**cct-6 T-complex protein 1 subunit zeta, Caenorhabditis elegans**

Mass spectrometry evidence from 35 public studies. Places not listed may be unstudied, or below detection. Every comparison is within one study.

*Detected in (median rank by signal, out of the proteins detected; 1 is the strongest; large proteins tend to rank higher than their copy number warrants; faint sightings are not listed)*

• whole animal: #180 of 4700 (4 studies, 140 to 220)
• young adult: #160 of 3000 (4 studies, 94 to 260)
• embryo: #160 of 1900 (1 study)
• gonad: #190 of 2500 (1 study)
• larva: #260 of 3300 (1 study)
• L4 larva: #330 of 3800 (2 studies, 280 to 380)
• whole body: #390 of 4900 (10 studies, middle half 310 to 450)
• dauer larva: #320 of 3100 (1 study)
• whole organism: #420 of 3800 (7 studies, 220 to 770)
• whole worm: #260 of 1400 (1 study)
• germline: #210 of 720 (1 study)
• adult worm: #400 of 2100 (1 study)
• gravid adult: #540 of 3400 (1 study)
• intestine: #460 of 2100 (1 study)
• whole body (Caenorhabditis elegans with Salmonella enterica): #190 of 320 (1 study)

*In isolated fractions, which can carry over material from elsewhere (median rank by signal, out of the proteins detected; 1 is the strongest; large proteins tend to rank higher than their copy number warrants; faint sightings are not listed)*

• whole animal, insoluble fraction: #180 of 3900 (1 study)
• whole-animal lysate, insoluble fraction: #260 of 2700 (1 study)
• L4 larva, mitochondria: #440 of 5900 (1 study)
• whole-animal lysate, soluble fraction: #420 of 4000 (1 study)
• whole animal, polysomes: #360 of 2900 (1 study)

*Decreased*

• adult day 10 vs adult day 1 — single whole adult Caenorhabditis elegans worms — 1.7× (n=10)
• adult day 5 vs adult day 1 — single whole adult Caenorhabditis elegans worms — 2.1× (n=11)
• day 6 vs day 0, wild type — insoluble protein aggregates from Caenorhabditis elegans — 1.6× (n=3)
• adult day 12 vs adult day 2, both control RNAi — whole adult Caenorhabditis elegans worms fed E. coli HT115 — 1.8× (n=5)

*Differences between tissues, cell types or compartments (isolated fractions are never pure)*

• gonad vs intestine, single-worm tissue — Caenorhabditis elegans — 2.5× higher (n=6)
• gonad vs intestine, tissue pooled from five worms — Caenorhabditis elegans — 2.4× higher (n=4)
• gonad vs intestine — Caenorhabditis elegans — 5.2× higher (n=3)